## VIT_08s0032g00840 – Sucrose-phosphatase in Vitis vinifera

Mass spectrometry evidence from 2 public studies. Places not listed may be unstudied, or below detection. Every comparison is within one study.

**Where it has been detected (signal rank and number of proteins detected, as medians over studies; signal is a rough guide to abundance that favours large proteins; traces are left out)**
berry skin: #650 of 1000 (1 study)
leaf: #1900 of 2900 (1 study)
leaf (Vitis vinifera with Grapevine red blotch virus): #2100 of 3000 (1 study)